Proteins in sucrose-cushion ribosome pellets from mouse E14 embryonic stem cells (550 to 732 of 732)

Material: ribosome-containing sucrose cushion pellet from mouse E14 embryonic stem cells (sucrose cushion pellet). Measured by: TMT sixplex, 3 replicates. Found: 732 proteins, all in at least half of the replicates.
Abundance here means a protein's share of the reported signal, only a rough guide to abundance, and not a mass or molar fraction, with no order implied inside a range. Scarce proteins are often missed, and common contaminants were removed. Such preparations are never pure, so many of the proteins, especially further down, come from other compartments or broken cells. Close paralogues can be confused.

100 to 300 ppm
Aqr (RNA helicase aquarius); Atp5me (ATP synthase F(0) complex subunit e, mitochondrial); Atp5mf (ATP synthase F(0) complex subunit f, mitochondrial); Capza1 (F-actin-capping protein subunit alpha-1); Cip2a (Protein CIP2A); Clpx (ATP-dependent clpX-like chaperone, mitochondrial); Clta (Clathrin light chain A); Cnot9 (CCR4-NOT transcription complex subunit 9); Csnk1a1 (Casein kinase I isoform alpha); Ctnna1 (Catenin alpha-1); Cul2 (Cullin-2); Dnaja3 (DnaJ homolog subfamily A member 3, mitochondrial).
Dnajc2 (DnaJ homolog subfamily C member 2); Dynlt1 (Dynein light chain Tctex-type 1); Eed (Polycomb protein EED); Eif2d (Eukaryotic translation initiation factor 2D); Eif4e (Eukaryotic translation initiation factor 4E); Exosc2 (Exosome complex component RRP4); Exosc6 (Exosome complex component MTR3); Fam98a (Protein FAM98A); Fbl (rRNA 2'-O-methyltransferase fibrillarin); Flna (Filamin-A); Fxr2 (RNA-binding protein FXR2); Grwd1 (Glutamate-rich WD repeat-containing protein 1).
Hdlbp (Vigilin); Hnrnpul2 (Heterogeneous nuclear ribonucleoprotein U-like protein 2); Kpna3 (Importin subunit alpha-4); Ktn1 (Kinectin); Lig3 (DNA ligase 3); Mcm2 (DNA replication licensing factor MCM2); Mcm4 (DNA replication licensing factor MCM4); Mre11 (Double-strand break repair protein MRE11); Mrpl10 (Large ribosomal subunit protein uL10m); Mrpl48 (Large ribosomal subunit protein mL48); Mrpl58 (Large ribosomal subunit protein mL62); Mrps15 (Small ribosomal subunit protein uS15m).
Mrps16 (Small ribosomal subunit protein bS16m); Mrps18a (Large ribosomal subunit protein mL66); Mrps31 (Small ribosomal subunit protein mS31); Mtco2 (Cytochrome c oxidase subunit 2); Mtdh (Protein LYRIC); Myl6 (Myosin light polypeptide 6); Myo1c (Unconventional myosin-Ic); Ndufa4 (Cytochrome c oxidase subunit NDUFA4); Ndufa8 (NADH dehydrogenase [ubiquinone] 1 alpha subcomplex subunit 8); Ndufs8 (NADH dehydrogenase [ubiquinone] iron-sulfur protein 8, mitochondrial); Nme2/Nme1 (Nucleoside diphosphate kinase B); Nop2 (28S rRNA (cytosine-C(5))-methyltransferase).
Nop56 (Nucleolar protein 56); Nufip1 (FMR1-interacting protein NUFIP1); Numa1 (Nuclear mitotic apparatus protein 1); Ola1 (Obg-like ATPase 1); Paics (Bifunctional phosphoribosylaminoimidazole carboxylase/phosphoribosylaminoimidazole succinocarboxamide synthetase); Pbdc1 (Protein PBDC1); Pcm1 (Pericentriolar material 1 protein); Pelo (Protein pelota homolog); Pes1 (Pescadillo homolog); Pgam5 (Serine/threonine-protein phosphatase PGAM5, mitochondrial); Plaa (Phospholipase A-2-activating protein); Polr1c (DNA-directed RNA polymerases I and III subunit RPAC1).
Polr2a (DNA-directed RNA polymerase II subunit RPB1); Polr2b (DNA-directed RNA polymerase II subunit RPB2); Prpf3 (U4/U6 small nuclear ribonucleoprotein Prp3); Prps2 (Ribose-phosphate pyrophosphokinase 2); Purb/Purg (Transcriptional regulator protein Pur-beta); Pycr2/Pycr1 (Pyrroline-5-carboxylate reductase 2); Ranbp9/Ranbp10 (Ran-binding protein 9); Rbm14 (RNA-binding protein 14); Rbpms2/Rbpms (RNA-binding protein with multiple splicing 2); Sart3 (Spliceosome associated factor 3, U4/U6 recycling protein); Smarcb1 (SWI/SNF-related matrix-associated actin-dependent regulator of chromatin subfamily B member 1); Snrpd1 (Small nuclear ribonucleoprotein Sm D1).
Srp14 (Signal recognition particle 14 kDa protein); Srp68 (Signal recognition particle subunit SRP68); Surf4 (Surfeit locus protein 4); Suz12 (Polycomb protein Suz12); Tdh (L-threonine 3-dehydrogenase, mitochondrial); Tecr (Very-long-chain enoyl-CoA reductase); Ubap2l (Ubiquitin-associated protein 2-like); Uchl5 (Ubiquitin carboxyl-terminal hydrolase isozyme L5); Uqcrb (Cytochrome b-c1 complex subunit 7); Wdr18 (WD repeat-containing protein 18); Xpo7 (Exportin-7); Yars1 (Tyrosine--tRNA ligase, cytoplasmic).
Ywhaq (14-3-3 protein theta); Zcchc8 (Zinc finger CCHC domain-containing protein 8).

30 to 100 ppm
Aifm1 (Apoptosis-inducing factor 1, mitochondrial); Ap2m1 (AP-2 complex subunit mu); Armc8 (Armadillo repeat-containing protein 8); Cd2bp2 (CD2 antigen cytoplasmic tail-binding protein 2); Cdc16 (Cell division cycle protein 16 homolog); Cdc23 (Cell division cycle protein 23 homolog); Chtop (Chromatin target of PRMT1 protein); Cpsf2 (Cleavage and polyadenylation specificity factor subunit 2); Dctn2 (Dynactin subunit 2); Dkc1 (H/ACA ribonucleoprotein complex subunit DKC1); Dnpep (Aspartyl aminopeptidase); Dpy30 (Protein dpy-30 homolog); Dynll1 (Dynein light chain 1, cytoplasmic); Edc4 (Enhancer of mRNA-decapping protein 4); Eif2a (Eukaryotic translation initiation factor 2A); Exosc10 (Exosome complex component 10); Exosc5 (Exosome complex component RRP46); Ezh2 (Histone-lysine N-methyltransferase EZH2); FAM120A (Constitutive coactivator of PPAR-gamma-like protein 1).
Farsa (Phenylalanine--tRNA ligase alpha subunit); Gar1 (H/ACA ribonucleoprotein complex subunit 1); Gnl2 (Nucleolar GTP-binding protein 2); Hnrnpdl (Heterogeneous nuclear ribonucleoprotein D-like); Hspa4 (Heat shock 70 kDa protein 4); Htatsf1 (17S U2 SnRNP complex component HTATSF1); Ifrd2 (Interferon-related developmental regulator 2); Ints6 (Integrator complex subunit 6); Ipo11 (Importin-11); Jarid2 (Protein Jumonji); Knop1 (Lysine-rich nucleolar protein 1); Kntc1 (Kinetochore-associated protein 1); Luc7l (Putative RNA-binding protein Luc7-like 1); Matr3 (Matrin-3); Mbd3 (Methyl-CpG-binding domain protein 3); Mrpl14 (Large ribosomal subunit protein uL14m); Mrpl18 (Large ribosomal subunit protein uL18m); Mrpl22 (Large ribosomal subunit protein uL22m); Mrpl23 (Large ribosomal subunit protein uL23m).
Mrpl4 (Large ribosomal subunit protein uL4m); Mrpl52 (Large ribosomal subunit protein mL52); Mrps26 (Small ribosomal subunit protein mS26); Mrps7 (Small ribosomal subunit protein uS7m); Mtor (Serine/threonine-protein kinase mTOR); Mvp (Major vault protein); Naa50 (N-alpha-acetyltransferase 50); Nap1l4 (Nucleosome assembly protein 1-like 4); Ncapd2 (Condensin complex subunit 1); Ncbp1 (Nuclear cap-binding protein subunit 1); Ndufa12 (NADH dehydrogenase [ubiquinone] 1 alpha subcomplex subunit 12); Ndufb10 (NADH dehydrogenase [ubiquinone] 1 beta subcomplex subunit 10); Ndufb9 (NADH dehydrogenase [ubiquinone] 1 beta subcomplex subunit 9); Nip7 (60S ribosome subunit biogenesis protein NIP7 homolog); Nup107 (Nuclear pore complex protein Nup107); Nup133 (Nuclear pore complex protein Nup133); Nup98 (Nuclear pore complex protein Nup98-Nup96); Pafah1b1 (Platelet-activating factor acetylhydrolase IB subunit beta); Pcbp2/Pcbp3 (Poly(rC)-binding protein 2).
Pfdn2 (Prefoldin subunit 2); Plrg1 (Pleiotropic regulator 1); Polr2c (DNA-directed RNA polymerase II subunit RPB3); Polr2e (DNA-directed RNA polymerases I, II, and III subunit RPABC1); Psme3 (Proteasome activator complex subunit 3); Rbbp5 (Retinoblastoma-binding protein 5); Rbm28 (RNA-binding protein 28); Rbm8a (RNA-binding protein 8A); Rbpj (Recombining binding protein suppressor of hairless); Rnps1 (RNA-binding protein with serine-rich domain 1); Rpn2 (Dolichyl-diphosphooligosaccharide--protein glycosyltransferase subunit 2); Rpp30 (Ribonuclease P protein subunit p30); Rrbp1 (Ribosome-binding protein 1); RTRAF (RNA transcription, translation and transport factor protein); Sdad1 (Protein SDA1 homolog); Sf3a1 (Splicing factor 3A subunit 1); Sin3a (Paired amphipathic helix protein Sin3a); Skic8 (Superkiller complex protein 8); Smarcd1/Smarcd3/Smarcd2 (SWI/SNF-related matrix-associated actin-dependent regulator of chromatin subfamily D member 1).
Snrnp40 (U5 small nuclear ribonucleoprotein 40 kDa protein); Snrpa1 (U2 small nuclear ribonucleoprotein A'); Srrm1 (Serine/arginine repetitive matrix protein 1); St13 (Hsc70-interacting protein); Timeless (Protein timeless homolog); Trip12 (E3 ubiquitin-protein ligase TRIP12); Tuba4a (Tubulin alpha-4A chain); U2af1 (Splicing factor U2AF 35 kDa subunit); Uri1 (Unconventional prefoldin RPB5 interactor); Xpo4 (Exportin-4); Xpot (Exportin-T); Xrcc6 (X-ray repair cross-complementing protein 6); Xrn2 (5'-3' exoribonuclease 2); Zfr (Zinc finger RNA-binding protein).

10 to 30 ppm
Cdk13/Cdk12 (Cyclin-dependent kinase 13); Exosc3 (Exosome complex component RRP40); Gfm1 (Elongation factor G, mitochondrial); Gid8 (Glucose-induced degradation protein 8 homolog); Ints1 (Integrator complex subunit 1); Sfpq (Splicing factor, proline- and glutamine-rich); Ybx3 (Y-box-binding protein 3).